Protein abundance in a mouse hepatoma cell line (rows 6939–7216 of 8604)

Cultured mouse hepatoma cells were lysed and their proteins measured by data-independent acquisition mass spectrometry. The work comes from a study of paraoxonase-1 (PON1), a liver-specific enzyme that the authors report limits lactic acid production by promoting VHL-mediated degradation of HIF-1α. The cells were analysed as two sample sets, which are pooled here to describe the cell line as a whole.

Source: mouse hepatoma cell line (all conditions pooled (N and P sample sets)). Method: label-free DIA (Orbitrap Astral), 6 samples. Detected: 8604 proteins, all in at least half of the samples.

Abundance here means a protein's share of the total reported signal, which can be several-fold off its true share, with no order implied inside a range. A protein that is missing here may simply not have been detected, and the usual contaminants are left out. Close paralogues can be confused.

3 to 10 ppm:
- 3110082I17Rik
- Abcc10
- Abi3
- Adamts1
- Adnp2
- Alg3
- Amigo1
- Amotl1
- Ank2
- Ankrd12
- Ap5m1
- Arhgap6
- Arih2
- Arvcf
- Atp2a1
- Atp5if1
- Bcat2
- Bdp1
- Blm
- Bnip3
- Brat1
- Brca2
- Brip1os
- Bub1b
- C1ra
- Cachd1
- Casp2
- Cc2d1a
- Ccna2
- Cd1d1
- Cd302
- Cd74
- Cdc42ep2
- Cdca7
- Cdkn2d
- Cenph
- Cenpn
- Cep63
- Cep68
- Cfap58
- Chac2
- Chek1
- Chml
- Chpf
- Ciao2a
- Cldn12
- Cop1
- Cry2
- Ctdnep1
- Cyfip2
- Dapk1
- Dcaf11
- Dcaf4
- Ddx59
- Dennd3
- Dhx34
- Dipk2a
- Dmkn
- Dnajc22
- Dnajc4
- Dolk
- Dstyk
- Dus2
- Dym
- Dynll2
- Ehbp1l1
- Ehf
- Elf1
- Elk4
- Elp4
- Erg28
- Evpl
- Ext1
- Fam118b
- Fam171a1
- Fam234b
- Fam83d
- Fancg
- Fchsd2
- Fntb
- Foxj2
- Foxn3
- Foxp1
- Galnt10
- Gas2l1
- Gba2
- Gk
- Glcci1
- Gpbp1l1
- Gpcpd1
- H2-Bl
- Hsd3b7
- Hunk
- Hycc2
- Igsf9
- Ikbke
- Il17ra
- Impact
- Inpp4a
- Inpp5f
- Ipo8
- Iqcb1
- Itgb1bp1
- Itpripl1
- Jade2
- Kat2b
- Kctd9
- Kdm5c
- Kif1a
- Klf2
- Klf6
- Klhl42
- L3mbtl2
- Lig4
- Lipt1
- Lrg1
- Lrp12
- Lsm1
- Ltbr
- Ly96
- Lysmd4
- Lztr1
- Map3k6
- Map3k7
- Mark4
- Mast2
- Mcph1
- Mcrip2
- Med7
- Midn
- Mis18a
- Mkrn1
- Mlxip
- Mospd1
- Mospd3
- Mrps14
- Msantd4
- Mtbp
- Mtfr2
- Mtmr9
- Mtr
- Muc20
- Myom2
- Nat2
- Ndst2
- Neb
- Nek6
- Nfe2l1
- Oas3
- Osmr
- Papolg
- Parp16
- Pclaf
- Pcnx4
- Pcsk6
- Peli1
- Pex10
- Phldb3
- Phlpp2
- Phyh
- Pi4kb
- Pik3r1
- Pithd1
- Pkmyt1
- Plekhn1
- Plekho1
- Plscr4
- Pnkd
- Pot1
- Ppbp
- Ppp1r35
- Prelid3b
- Proser1
- Prpf40b
- Prss3b
- Ptdss1
- Ptp4a2
- Ptpre
- Pus7l
- Q91WE4 – UPF0729 protein C18orf32 homolog
- Rab11fip3
- Rab3b
- Rad54l2
- Rbpms2
- Recql5
- Ric8b
- Rilpl2
- Rpp21
- Rps6ka1
- Rufy3
- S1pr1
- Sac3d1
- Scrn3
- Sdccag8
- Sec61a2
- Sesn3
- Sfr1
- Sft2d3
- Sgk3
- Sgsm3
- Sh3d21
- Sharpin
- Shq1
- Sigmar1
- Skil
- Slc22a4
- Slc25a15
- Slc25a37
- Slc35d1
- Slc40a1
- Smurf2
- Snx13
- Snx25
- Sp140
- Sp5
- Spop
- Spta1
- Sptbn2
- Ssna1
- Stard7
- Stat2
- Taf13
- Taf4b
- Tead3
- Terf1
- Tet3
- Thumpd2
- Tia1
- Ticrr
- Tm2d3
- Tmem106a
- Top3a
- Traf6
- Trim65
- Tsen2
- Tspan14
- Tspyl1
- Tsr3
- Ttc33
- Ttc5
- Ttll4
- Tubgcp5
- Tysnd1
- Upf3b
- Upp1
- Urgcp
- Usp20
- Usp22
- Usp30
- Vps54
- Wdcp
- Xiap
- Yeats4
- Yipf3
- Zbed3
- Zbtb17
- Zbtb21
- Zbtb33
- Zbtb39
- Zbtb9
- Zc3hav1
- Zcchc4
- Zfp646
- Zfp7
- Zfp719
- Zfp746
- Zfp970
- Znf146
- Znf318
- Znf503
- Znf569
- Znf574
- Znf691
- Znf787
- Zrsr2
- Zswim1
- Zswim3
- Zzz3